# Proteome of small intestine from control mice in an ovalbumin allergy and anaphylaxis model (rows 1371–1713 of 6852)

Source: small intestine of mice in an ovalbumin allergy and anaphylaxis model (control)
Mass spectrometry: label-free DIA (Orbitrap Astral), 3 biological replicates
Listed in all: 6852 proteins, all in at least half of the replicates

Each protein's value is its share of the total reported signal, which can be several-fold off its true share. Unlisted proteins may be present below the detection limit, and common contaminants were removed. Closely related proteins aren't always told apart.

Protein phosphatase 1 regulatory subunit 12A (Ppp1r12a) [Q9DBR7]: 130 ppm; Coiled-coil domain-containing protein 22 (Ccdc22) [Q9JIG7]: 130 ppm; Eukaryotic peptide chain release factor subunit 1 (Etf1) [Q8BWY3]: 130 ppm; Serine/threonine-protein phosphatase PP1-alpha catalytic subunit (Ppp1ca) [P62137]: 120 ppm; Ras-related protein Rap-1A (Rap1a) [P62835]: 120 ppm; ADP-ribosylation factor-like protein 1 (Arl1) [P61211]: 120 ppm; Alpha-mannosidase 2 (Man2a1) [P27046]: 120 ppm; Metaxin-2 (Mtx2) [O88441]: 120 ppm; Junctional adhesion molecule A (F11r) [O88792]: 120 ppm; Serine/threonine-protein kinase MARK2 (Mark2) [Q05512]: 120 ppm; RNA-binding protein 39 (Rbm39) [Q8VH51]: 120 ppm; ATP-binding cassette sub-family E member 1 (Abce1) [P61222]: 120 ppm; Actin-like protein 6A (Actl6a) [Q9Z2N8]: 120 ppm; Hydroxyacylglutathione hydrolase, mitochondrial (Hagh) [Q99KB8]: 120 ppm; Nucleolar protein 58 (Nop58) [Q6DFW4]: 120 ppm; Glucosamine-6-phosphate deaminase 1 (Gnpda1) [O88958]: 120 ppm; Thy-1 membrane glycoprotein (Thy1) [P01831]: 120 ppm; Nuclear migration protein nudC (Nudc) [O35685]: 120 ppm; Serine/threonine-protein phosphatase 5 (Ppp5c) [Q60676]: 120 ppm; Protein FAM3B (Fam3b) [Q9D309]: 120 ppm; E3 ubiquitin-protein ligase RBBP6 (Rbbp6) [P97868]: 120 ppm; Ribulose-phosphate 3-epimerase (Rpe) [Q8VEE0]: 120 ppm; Constitutive coactivator of PPAR-gamma-like protein 1 (FAM120A) [Q6A0A9]: 120 ppm; 26S proteasome non-ATPase regulatory subunit 12 (Psmd12) [Q9D8W5]: 120 ppm; Protein dpy-30 homolog (Dpy30) [Q99LT0]: 120 ppm; Small glutamine-rich tetratricopeptide repeat-containing protein alpha (Sgta) [Q8BJU0]: 120 ppm.
Pyridoxine-5'-phosphate oxidase (Pnpo) [Q91XF0]: 120 ppm; ER lumen protein-retaining receptor 2 (Kdelr2) [Q9CQM2]: 120 ppm; RNA-binding protein 8A (Rbm8a) [Q9CWZ3]: 120 ppm; Transmembrane 9 superfamily member 4 (Tm9sf4) [Q8BH24]: 120 ppm; Prothymosin alpha (Ptma) [P26350]: 120 ppm; Eukaryotic translation initiation factor 3 subunit J-A (Eif3j1/Eif3j2) [Q3UGC7]: 120 ppm; Mitochondrial adenyl nucleotide antiporter SLC25A24 (Slc25a24) [Q8BMD8]: 120 ppm; FACT complex subunit SSRP1 (Ssrp1) [Q08943]: 120 ppm; Large ribosomal subunit protein uL24m (Mrpl24) [Q9CQ06]: 120 ppm; AP-2 complex subunit alpha-1 (Ap2a1) [P17426]: 120 ppm; Heterochromatin protein 1-binding protein 3 (Hp1bp3) [Q3TEA8]: 120 ppm; Propionyl-CoA carboxylase beta chain, mitochondrial (Pccb) [Q99MN9]: 120 ppm; Programmed cell death protein 6 (Pdcd6) [P12815]: 120 ppm; MICOS complex subunit Mic27 (Apool) [Q78IK4]: 120 ppm; Interleukin-3 receptor class 2 subunit beta (Csf2rb2/Csf2rb) [P26954]: 120 ppm; Serine hydrolase BPHL (Bphl) [Q8R164]: 120 ppm; Casein kinase I isoform alpha (Csnk1a1) [Q8BK63]: 120 ppm; V-type proton ATPase subunit B, brain isoform (Atp6v1b2) [P62814]: 120 ppm; Vacuolar protein sorting-associated protein 4B (Vps4b) [P46467]: 120 ppm; Inter alpha-trypsin inhibitor, heavy chain 4 (Itih4) [A6X935]: 120 ppm; Integrin beta-4 (Itgb4) [A2A863]: 120 ppm; EF-hand calcium-binding domain-containing protein 14 (Efcab14) [Q8BGQ6]: 120 ppm; Ceramide synthase 2 (Cers2) [Q924Z4]: 120 ppm; U5 small nuclear ribonucleoprotein 200 kDa helicase (Snrnp200) [Q6P4T2]: 120 ppm; Nucleolysin TIAR (Tial1) [P70318]: 120 ppm; Reticulon-4 (Rtn4) [Q99P72]: 120 ppm.
Nucleolar RNA helicase 2 (Ddx21) [Q9JIK5]: 120 ppm; Tyrosine--tRNA ligase, cytoplasmic (Yars1) [Q91WQ3]: 120 ppm; Acyl-coenzyme A thioesterase 13 (Acot13) [Q9CQR4]: 120 ppm; Interferon-induced 35 kDa protein homolog (Ifi35) [Q9D8C4]: 120 ppm; Protein RER1 (Rer1) [Q9CQU3]: 120 ppm; Small ribosomal subunit protein mS22 (Mrps22) [Q9CXW2]: 120 ppm; Eukaryotic translation initiation factor 4B (Eif4b) [Q8BGD9]: 120 ppm; Eukaryotic translation initiation factor 3 subunit F (Eif3f) [Q9DCH4]: 120 ppm; Eukaryotic translation initiation factor 4 gamma 2 (Eif4g2) [Q62448]: 120 ppm; Proteasomal ubiquitin receptor ADRM1 (Adrm1) [Q9JKV1]: 120 ppm; Large ribosomal subunit protein uL22m (Mrpl22) [Q8BU88]: 120 ppm; NADH dehydrogenase [ubiquinone] 1 subunit C2 (Ndufc2) [Q9CQ54]: 120 ppm; Chromobox protein homolog 3 (Cbx3) [P23198]: 120 ppm; Antithrombin-III (Serpinc1) [P32261]: 120 ppm; Eukaryotic translation initiation factor 3 subunit C (Eif3c) [Q8R1B4]: 120 ppm; Tetratricopeptide repeat protein 38 (Ttc38) [A3KMP2]: 120 ppm; Peroxiredoxin-like 2A (Prxl2a) [Q9CYH2]: 120 ppm; Ganglioside GM2 activator (Gm2a) [Q60648]: 120 ppm; Aflatoxin B1 aldehyde reductase member 2 (Akr7a2) [Q8CG76]: 120 ppm; Mitochondrial import receptor subunit TOM6 homolog (Tomm6) [Q9CQN3]: 120 ppm; Serine palmitoyltransferase 1 (Sptlc1) [O35704]: 120 ppm; Adenylosuccinate synthetase isozyme 2 (Adss2) [P46664]: 120 ppm; Early endosome antigen 1 (Eea1) [Q8BL66]: 120 ppm; GTPase KRas (Kras) [P32883]: 120 ppm; ATP-dependent translocase ABCB1 (Abcb1a) [P21447]: 120 ppm; Integrin alpha-1 (Itga1) [Q3V3R4]: 120 ppm.
Tubulin beta-3 chain (Tubb3) [Q9ERD7]: 120 ppm; CDGSH iron-sulfur domain-containing protein 2 (Cisd2) [Q9CQB5]: 120 ppm; Aromatic-L-amino-acid decarboxylase (Ddc) [O88533]: 120 ppm; Thioredoxin, mitochondrial (Txn2) [P97493]: 120 ppm; m7GpppX diphosphatase (Dcps) [Q9DAR7]: 120 ppm; Cation-dependent mannose-6-phosphate receptor (M6pr) [P24668]: 120 ppm; Histone deacetylase 1 (Hdac1) [O09106]: 120 ppm; Medium-chain acyl-CoA ligase ACSF2, mitochondrial (Acsf2) [Q8VCW8]: 120 ppm; U4/U6 small nuclear ribonucleoprotein Prp31 (Prpf31) [Q8CCF0]: 120 ppm; Glutathione peroxidase 3 (Gpx3) [P46412]: 120 ppm; Dehydrogenase/reductase SDR family member 1 (Dhrs1) [Q99L04]: 120 ppm; Retinol dehydrogenase 11 (Rdh11) [Q9QYF1]: 120 ppm; Putative RNA-binding protein Luc7-like 2 (Luc7l2) [Q7TNC4]: 120 ppm; 3-hydroxyisobutyrate dehydrogenase, mitochondrial (Hibadh) [Q99L13]: 120 ppm; Scavenger receptor cysteine-rich domain-containing protein DMBT1 (Dmbt1) [Q60997]: 120 ppm; Cold shock domain-containing protein E1 (Csde1) [Q91W50]: 120 ppm; Prostaglandin reductase 2 (Ptgr2) [Q8VDQ1]: 120 ppm; Epoxide hydrolase 1 (Ephx1) [Q9D379]: 120 ppm; Ubiquitin carboxyl-terminal hydrolase 10 (Usp10) [P52479]: 120 ppm; Tubulin polymerization-promoting protein family member 3 (Tppp3) [Q9CRB6]: 110 ppm; NPC1-like intracellular cholesterol transporter 1 (Npc1l1) [Q6T3U4]: 110 ppm; Collagen alpha-2(I) chain (Col1a2) [Q01149]: 110 ppm; Tenascin (Tnc) [Q80YX1]: 110 ppm; Ribose-5-phosphate isomerase (Rpia) [P47968]: 110 ppm; E3 SUMO-protein ligase RanBP2 (Ranbp2) [Q9ERU9]: 110 ppm; Cytidine deaminase (Cda) [P56389]: 110 ppm.
Transportin-1 (Tnpo1) [Q8BFY9]: 110 ppm; Enhancer of rudimentary homolog (Erh) [P84089]: 110 ppm; Fatty-acid amide hydrolase 1 (Faah) [O08914]: 110 ppm; Sialoadhesin (Siglec1) [Q62230]: 110 ppm; V-type proton ATPase subunit E 1 (Atp6v1e1) [P50518]: 110 ppm; Ubiquitin carboxyl-terminal hydrolase 7 (Usp7) [Q6A4J8]: 110 ppm; Outer mitochondrial transmembrane helix translocase (Atad1) [Q9D5T0]: 110 ppm; Leucine--tRNA ligase, cytoplasmic (Lars1) [Q8BMJ2]: 110 ppm; Prefoldin subunit 5 (Pfdn5) [Q9WU28]: 110 ppm; Mitochondrial pyruvate carrier 2 (Mpc2) [Q9D023]: 110 ppm; NADH-ubiquinone oxidoreductase chain 4 (Mtnd4) [P03911]: 110 ppm; Sulfiredoxin-1 (Srxn1) [Q9D975]: 110 ppm; Cell adhesion molecule CEACAM1 (Ceacam1) [P31809]: 110 ppm; E3 ubiquitin-protein ligase DTX3L (Dtx3l) [Q3UIR3]: 110 ppm; Actin-related protein 2/3 complex subunit 1A (Arpc1a) [Q9R0Q6]: 110 ppm; Signal peptidase complex subunit 1 (Spcs1) [Q9D958]: 110 ppm; Fibrinogen gamma chain (Fgg) [Q8VCM7]: 110 ppm; Endothelial differentiation-related factor 1 (Edf1) [Q9JMG1]: 110 ppm; Intermediate conductance calcium-activated potassium channel protein 4 (Kcnn4) [O89109]: 110 ppm; Epidermal growth factor receptor kinase substrate 8-like protein 2 (Eps8l2) [Q99K30]: 110 ppm; Enoyl-[acyl-carrier-protein] reductase, mitochondrial (Mecr) [Q9DCS3]: 110 ppm; Protein transport protein Sec24A (Sec24a) [Q3U2P1]: 110 ppm; ATP-dependent RNA helicase DDX42 (Ddx42) [Q810A7]: 110 ppm; 4-aminobutyrate aminotransferase, mitochondrial (Abat) [P61922]: 110 ppm; Dynactin subunit 2 (Dctn2) [Q99KJ8]: 110 ppm; Integrin beta-2 (Itgb2) [P11835]: 110 ppm.
Cytochrome P450 4B1 (Cyp4b1) [Q64462]: 110 ppm; Splicing factor 3B subunit 1 (Sf3b1) [Q99NB9]: 110 ppm; Mitochondrial import inner membrane translocase subunit TIM16 (Pam16) [Q9CQV1]: 110 ppm; Clathrin interactor 1 (Clint1) [Q99KN9]: 110 ppm; Gamma-aminobutyric acid receptor-associated protein-like 2 (Gabarapl2) [P60521]: 110 ppm; Protein FAM136A (Fam136a) [Q9CR98]: 110 ppm; Calpastatin (Cast) [P51125]: 110 ppm; Phosphoribosyl pyrophosphate synthase-associated protein 1 (Prpsap1) [Q9D0M1]: 110 ppm; Dihydropyrimidinase-related protein 3 (Dpysl3) [Q62188]: 110 ppm; Nicotinamide phosphoribosyltransferase (Nampt) [Q99KQ4]: 110 ppm; Eukaryotic initiation factor 4A-III (Eif4a3) [Q91VC3]: 110 ppm; 6-phosphofructo-2-kinase/fructose-2,6-bisphosphatase 4 (Pfkfb4) [Q6DTY7]: 110 ppm; Guanine nucleotide-binding protein G(q) subunit alpha (Gnaq) [P21279]: 110 ppm; Probable ATP-dependent RNA helicase DDX17 (Ddx17) [Q501J6]: 110 ppm; Beta-galactosidase (Glb1) [P23780]: 110 ppm; DnaJ homolog subfamily A member 3, mitochondrial (Dnaja3) [Q99M87]: 110 ppm; Persulfide dioxygenase ETHE1, mitochondrial (Ethe1) [Q9DCM0]: 110 ppm; Dihydroorotate dehydrogenase (quinone), mitochondrial (Dhodh) [O35435]: 110 ppm; BTB/POZ domain-containing protein KCTD12 (Kctd12) [Q6WVG3]: 110 ppm; Glycerol-3-phosphate dehydrogenase 1-like protein (Gpd1l) [Q3ULJ0]: 110 ppm; Peptidyl-prolyl cis-trans isomerase D (Ppid) [Q9CR16]: 110 ppm; Mth938 domain-containing protein (Aamdc) [Q8R0P4]: 110 ppm; Tubulin--tyrosine ligase-like protein 12 (Ttll12) [Q3UDE2]: 110 ppm; NADH dehydrogenase [ubiquinone] 1 alpha subcomplex subunit 3 (Ndufa3) [Q9CQ91]: 110 ppm; Metaxin-1 (Mtx1) [P47802]: 110 ppm; Peptidyl-prolyl cis-trans isomerase-like 1 (Ppil1) [Q9D0W5]: 110 ppm.
Ubiquitin carboxyl-terminal hydrolase 9X (Usp9x) [P70398]: 110 ppm; Apolipoprotein C-III (Apoc3) [P33622]: 110 ppm; Heterogeneous nuclear ribonucleoprotein U-like protein 1 (Hnrnpul1) [Q8VDM6]: 110 ppm; Protein SEC13 homolog (Sec13) [Q9D1M0]: 110 ppm; Scaffold protein ILK (Ilk) [O55222]: 110 ppm; Small nuclear ribonucleoprotein E (Snrpe) [P62305]: 110 ppm; Heat shock protein 105 kDa (Hsph1) [Q61699]: 110 ppm; Sphingomyelin phosphodiesterase 2 (Smpd2) [O70572]: 110 ppm; Phenazine biosynthesis-like domain-containing protein 2 (Pbld2) [Q9CXN7]: 110 ppm; Vasodilator-stimulated phosphoprotein (Vasp) [P70460]: 110 ppm; Phenylalanine--tRNA ligase beta subunit (Farsb) [Q9WUA2]: 110 ppm; Tensin-1 (Tns1) [E9Q0S6]: 110 ppm; LIM domain-binding protein 3 (Ldb3) [Q9JKS4]: 110 ppm; Sorting nexin-9 (Snx9) [Q91VH2]: 110 ppm; Haloacid dehalogenase-like hydrolase domain-containing protein 3 (Hdhd3) [Q9CYW4]: 110 ppm; Fatty acid-binding protein 5 (Fabp5) [Q05816]: 110 ppm; Protein NDRG1 (Ndrg1) [Q62433]: 110 ppm; Phospholipid hydroperoxide glutathione peroxidase GPX4 (Gpx4) [O70325]: 110 ppm; V-type proton ATPase 16 kDa proteolipid subunit c (Atp6v0c) [P63082]: 110 ppm; Thioredoxin-related transmembrane protein 1 (Tmx1) [Q8VBT0]: 110 ppm; DNA-directed RNA polymerase II subunit RPB2 (Polr2b) [Q8CFI7]: 110 ppm; Exosome RNA helicase MTR4 (Mtrex) [Q9CZU3]: 110 ppm; Nucleosome assembly protein 1-like 4 (Nap1l4) [Q78ZA7]: 110 ppm; Cytochrome P450 4V2 (Cyp4v2) [Q9DBW0]: 110 ppm; Cullin-2 (Cul2) [Q9D4H8]: 110 ppm; Protein MAL2 (Mal2) [Q8BI08]: 110 ppm.
Histone-binding protein RBBP7 (Rbbp7) [Q60973]: 110 ppm; Transmembrane protein 205 (Tmem205) [Q91XE8]: 110 ppm; Prostaglandin G/H synthase 1 (Ptgs1) [P22437]: 110 ppm; Lysine-specific demethylase 4B (Kdm4b) [Q91VY5]: 110 ppm; Protein phosphatase 1A (Ppm1a) [P49443]: 110 ppm; Methyltransferase-like 26 (Mettl26) [Q9DCS2]: 110 ppm; Ribose-phosphate pyrophosphokinase 1 (Prps1) [Q9D7G0]: 110 ppm; Conserved oligomeric Golgi complex subunit 2 (Cog2) [Q921L5]: 110 ppm; Tyrosine-protein kinase CSK (Csk) [P41241]: 110 ppm; Unconventional myosin-Ic (Myo1c) [Q9WTI7]: 110 ppm; Serum paraoxonase/lactonase 3 (Pon3) [Q62087]: 110 ppm; BAG family molecular chaperone regulator 1 (Bag1) [Q60739]: 110 ppm; Transcription factor BTF3 (Btf3) [Q64152]: 110 ppm; TBC1 domain family member 2A (Tbc1d2) [B1AVH7]: 110 ppm, seen in 2 of 3; Tyrosine-protein kinase Yes (Yes1) [Q04736]: 110 ppm; U6 snRNA-associated Sm-like protein LSm4 (Lsm4) [Q9QXA5]: 110 ppm; Ras-related protein Rab-18 (Rab18) [P35293]: 110 ppm; Sorting nexin-6 (Snx6) [Q6P8X1]: 110 ppm; Glutaminase kidney isoform, mitochondrial (Gls) [D3Z7P3]: 110 ppm; Palmitoyl-protein thioesterase 1 (Ppt1) [O88531]: 110 ppm; S-methyl-5'-thioadenosine phosphorylase (Mtap) [Q9CQ65]: 110 ppm; Mannose-1-phosphate guanylyltransferase regulatory subunit alpha (Gmppa) [Q922H4]: 110 ppm; Prostamide/prostaglandin F synthase (Prxl2b) [Q9DB60]: 110 ppm; Guanine nucleotide-exchange factor SEC12 (Preb) [Q9WUQ2]: 110 ppm; Sorting nexin-3 (Snx3) [O70492]: 110 ppm; Cullin-3 (Cul3) [Q9JLV5]: 110 ppm.
Glycolipid transfer protein (Gltp) [Q9JL62]: 110 ppm; OX-2 membrane glycoprotein (Cd200) [O54901]: 110 ppm; Endoplasmic reticulum metallopeptidase 1 (Ermp1) [Q3UVK0]: 110 ppm; Peptidyl-prolyl cis-trans isomerase NIMA-interacting 1 (Pin1) [Q9QUR7]: 110 ppm; Putative protein-lysine deacylase ABHD14B (Abhd14b) [Q8VCR7]: 110 ppm; Phospholipase A-2-activating protein (Plaa) [P27612]: 100 ppm; Exportin-1 (Xpo1) [Q6P5F9]: 100 ppm; Intestinal-type alkaline phosphatase (Iap) [P24822]: 100 ppm; N-alpha-acetyltransferase 20 (Naa20) [P61600]: 100 ppm; Adipocyte-related X-chromosome expressed sequence 1 (Arxes1/Arxes2) [C0HK79]: 100 ppm; Growth factor receptor-bound protein 2 (Grb2) [Q60631]: 100 ppm; Neprilysin (Mme) [Q61391]: 100 ppm; MICOS complex subunit Mic26 (Apoo) [Q9DCZ4]: 100 ppm; Septin-9 (Septin9) [Q80UG5]: 100 ppm; Calcium uptake protein 2, mitochondrial (Micu2) [Q8CD10]: 100 ppm; Calmodulin-like protein 4 (Calml4) [Q91WQ9]: 100 ppm; Mitochondrial carnitine/acylcarnitine carrier protein (Slc25a20) [Q9Z2Z6]: 100 ppm; Voltage-gated monoatomic cation channel TMEM109 (Tmem109) [Q3UBX0]: 100 ppm; Arylacetamide deacetylase (Aadac) [Q99PG0]: 100 ppm; 26S proteasome regulatory subunit 6B (Psmc4) [P54775]: 100 ppm; Ubiquitin domain-containing protein UBFD1 (Ubfd1) [Q78JW9]: 100 ppm; Myb-binding protein 1A (Mybbp1a) [Q7TPV4]: 100 ppm; Transferrin receptor protein 1 (Tfrc) [Q62351]: 100 ppm; N-acetylgalactosaminyltransferase 7 (Galnt7) [Q80VA0]: 100 ppm; Prenylcysteine oxidase 1 (Pcyox1) [Q9CQF9]: 100 ppm; Prolyl 4-hydroxylase subunit alpha-1 (P4ha1) [Q60715]: 100 ppm.
Monocarboxylate transporter 1 (Slc16a1) [P53986]: 100 ppm; ERO1-like protein alpha (Ero1a) [Q8R180]: 100 ppm; DNA damage-binding protein 1 (Ddb1) [Q3U1J4]: 100 ppm; Branched-chain-amino-acid aminotransferase, mitochondrial (Bcat2) [O35855]: 100 ppm; Ubiquitin carboxyl-terminal hydrolase 34 (Usp34) [Q6ZQ93]: 100 ppm; Ubiquitin-conjugating enzyme E2 A (Ube2a) [Q9Z255]: 100 ppm; Serine--tRNA ligase, cytoplasmic (Sars1) [P26638]: 100 ppm; 11-beta-hydroxysteroid dehydrogenase 1 (Hsd11b1) [P50172]: 100 ppm; Peptidyl-prolyl cis-trans isomerase FKBP11 (Fkbp11) [Q9D1M7]: 100 ppm; Long-chain-fatty-acid--CoA ligase 1 (Acsl1) [P41216]: 100 ppm; Collagen alpha-4(VI) chain (Col6a4) [A2AX52]: 100 ppm; Ribose-phosphate pyrophosphokinase 2 (Prps2) [Q9CS42]: 100 ppm; Macrophage-capping protein (Capg) [P24452]: 100 ppm; Importin-5 (Ipo5) [Q8BKC5]: 100 ppm; Endoplasmic reticulum-Golgi intermediate compartment protein 1 (Ergic1) [Q9DC16]: 100 ppm; Bleomycin hydrolase (Blmh) [Q8R016]: 100 ppm; Protein PRRC1 (Prrc1) [Q3UPH1]: 100 ppm; Nicotinate phosphoribosyltransferase (Naprt) [Q8CC86]: 100 ppm; Protein numb homolog (Numb) [Q9QZS3]: 100 ppm; Titin (Ttn) [A2ASS6]: 100 ppm; Occludin (Ocln) [Q61146]: 100 ppm; Sortilin (Sort1) [Q6PHU5]: 100 ppm; Dual specificity mitogen-activated protein kinase kinase 2 (Map2k2) [Q63932]: 100 ppm; Small ribosomal subunit protein bS1m (Mrps28) [Q9CY16]: 100 ppm; UDP-N-acetylhexosamine pyrophosphorylase (Uap1) [Q91YN5]: 100 ppm; Protein disulfide isomerase Creld2 (Creld2) [Q9CYA0]: 100 ppm.
Plasma membrane calcium-transporting ATPase 1 (Atp2b1) [G5E829]: 100 ppm; Protein NipSnap homolog 3B (Nipsnap3b) [Q9CQE1]: 100 ppm; Eukaryotic translation initiation factor 3 subunit G (Eif3g) [Q9Z1D1]: 100 ppm; ATP synthase F(0) complex subunit 8 (Mtatp8) [P03930]: 100 ppm; Large ribosomal subunit protein uL23m (Mrpl23) [O35972]: 100 ppm; Lamin-B2 (Lmnb2) [P21619]: 100 ppm; Serine/arginine repetitive matrix protein 1 (Srrm1) [Q52KI8]: 100 ppm; Serine/threonine-protein phosphatase 2A activator (Ptpa) [P58389]: 100 ppm; Active breakpoint cluster region-related protein (Abr) [Q5SSL4]: 100 ppm; Proto-oncogene vav (Vav1) [P27870]: 100 ppm; Serine hydrolase RBBP9 (Rbbp9) [O88851]: 100 ppm; Proteasome activator complex subunit 4 (Psme4) [Q5SSW2]: 100 ppm; Regulator of chromosome condensation (Rcc1) [Q8VE37]: 100 ppm; Large ribosomal subunit protein mL66 (Mrps18a) [Q99N85]: 100 ppm; Calponin-3 (Cnn3) [Q9DAW9]: 100 ppm; Importin-7 (Ipo7) [Q9EPL8]: 100 ppm; Beta-hexosaminidase subunit alpha (Hexa) [P29416]: 100 ppm; Mitochondrial ornithine transporter 1 (Slc25a15) [Q9WVD5]: 99 ppm; Prostaglandin reductase-3 (Ptgr3) [Q8BGC4]: 99 ppm; General transcription factor 3C polypeptide 1 (Gtf3c1) [Q8K284]: 99 ppm; U6 snRNA-associated Sm-like protein LSm6 (Lsm6) [P62313]: 99 ppm; Ran GTPase-activating protein 1 (Rangap1) [P46061]: 99 ppm; ADP-ribosylation factor-like protein 8B (Arl8b) [Q9CQW2]: 99 ppm; Mitochondrial-processing peptidase subunit beta (Pmpcb) [Q9CXT8]: 99 ppm; NADP-dependent malic enzyme (Me1) [P06801]: 99 ppm; Hydroxymethylglutaryl-CoA synthase, cytoplasmic (Hmgcs1) [Q8JZK9]: 99 ppm.
CDP-diacylglycerol--inositol 3-phosphatidyltransferase (Cdipt) [Q8VDP6]: 99 ppm; Malignant T-cell-amplified sequence 1 (Mcts1) [Q9DB27]: 99 ppm; Acyl-CoA dehydrogenase family member 11 (Acad11) [Q80XL6]: 99 ppm; Tropomodulin-3 (Tmod3) [Q9JHJ0]: 99 ppm; Phosphatidylinositol transfer protein beta isoform (Pitpnb) [P53811]: 98 ppm; Cleavage and polyadenylation specificity factor subunit 5 (Nudt21) [Q9CQF3]: 98 ppm; AP-1 complex subunit gamma-1 (Ap1g1) [P22892]: 98 ppm; Atlastin-3 (Atl3) [Q91YH5]: 98 ppm; RNA transcription, translation and transport factor protein (RTRAF) [Q9CQE8]: 98 ppm; Leukocyte surface antigen CD47 (Cd47) [Q61735]: 98 ppm; Lysosome membrane protein 2 (Scarb2) [O35114]: 98 ppm; Protein mono-ADP-ribosyltransferase PARP14 (Parp14) [Q2EMV9]: 98 ppm; Protein HIRA (Hira) [Q61666]: 98 ppm; NEDD8-activating enzyme E1 regulatory subunit (Nae1) [Q8VBW6]: 97 ppm; Methylcrotonoyl-CoA carboxylase beta chain, mitochondrial (Mccc2) [Q3ULD5]: 97 ppm; E3 ubiquitin-protein ligase TRIM31 (Trim31) [Q8R0K2]: 97 ppm; Histone-binding protein RBBP4 (Rbbp4) [Q60972]: 97 ppm; 1,5-anhydro-D-fructose reductase (Akr1e2) [Q9DCT1]: 97 ppm; Guanylate kinase (Guk1) [Q64520]: 97 ppm; Regulator of microtubule dynamics protein 3 (Rmdn3) [Q3UJU9]: 97 ppm; Protein NipSnap homolog 1 (Nipsnap1) [O55125]: 97 ppm; Phospholipid-transporting ATPase IC (Atp8b1) [Q148W0]: 97 ppm; Phosphatidylinositol-binding clathrin assembly protein (Picalm) [Q7M6Y3]: 97 ppm; Matrin-3 (Matr3) [Q8K310]: 97 ppm; EMILIN-1 (Emilin1) [Q99K41]: 97 ppm; Armadillo-like helical domain-containing protein 3 (Armh3) [Q6PD19]: 97 ppm.
Vacuolar protein sorting-associated protein 26B (Vps26b) [Q8C0E2]: 97 ppm; Dysferlin (Dysf) [Q9ESD7]: 97 ppm; Far upstream element-binding protein 1 (Fubp1) [Q91WJ8]: 97 ppm; Casein kinase II subunit alpha (Csnk2a1) [Q60737]: 97 ppm; Neurolysin, mitochondrial (Nln) [Q91YP2]: 96 ppm; Arfaptin-1 (Arfip1) [G5E8V9]: 96 ppm; Rho-related GTP-binding protein RhoG (Rhog) [P84096]: 96 ppm; Alpha-aminoadipic semialdehyde dehydrogenase (Aldh7a1) [Q9DBF1]: 96 ppm; Phosphoenolpyruvate carboxykinase, cytosolic [GTP] (Pck1) [Q9Z2V4]: 96 ppm; Epidermal growth factor receptor kinase substrate 8 (Eps8) [Q08509]: 96 ppm; Synaptojanin-2-binding protein (Synj2bp) [Q9D6K5]: 96 ppm; Splicing factor U2AF 35 kDa subunit (U2af1) [Q9D883]: 96 ppm; Syntaxin-7 (Stx7) [O70439]: 96 ppm; ER membrane protein complex subunit 1 (Emc1) [Q8C7X2]: 96 ppm; Platelet-activating factor acetylhydrolase IB subunit alpha1 (Pafah1b3) [Q61205]: 96 ppm; ER membrane protein complex subunit 6 (Emc6) [Q9CQW0]: 96 ppm; Apolipoprotein C-I (Apoc1) [P34928]: 96 ppm; Protein MIX23 (Mix23) [Q8R3Q6]: 96 ppm; Dolichyl-diphosphooligosaccharide--protein glycosyltransferase subunit MAGT1 (Magt1) [Q9CQY5]: 96 ppm; TBC1 domain family member 17 (Tbc1d17) [Q8BYH7]: 96 ppm; Heterogeneous nuclear ribonucleoprotein H2 (Hnrnph2) [P70333]: 95 ppm; Diacylglycerol O-acyltransferase 1 (Dgat1) [Q9Z2A7]: 95 ppm; WD repeat-containing protein 26 (Wdr26) [Q8C6G8]: 95 ppm; PRA1 family protein 3 (Arl6ip5) [Q8R5J9]: 95 ppm; Kinesin-like protein KIF11 (Kif11) [Q6P9P6]: 95 ppm; Glutathione S-transferase Mu 5 (Gstm5) [P48774]: 95 ppm.
Large ribosomal subunit protein uL11m (Mrpl11) [Q9CQF0]: 95 ppm; 17-beta-hydroxysteroid dehydrogenase type 6 (Hsd17b6) [Q9R092]: 95 ppm; Lon protease homolog, mitochondrial (Lonp1) [Q8CGK3]: 94 ppm; Serine/threonine-protein phosphatase 6 catalytic subunit (Ppp6c) [Q9CQR6]: 94 ppm; RNA-binding protein FXR1 (Fxr1) [Q61584]: 94 ppm.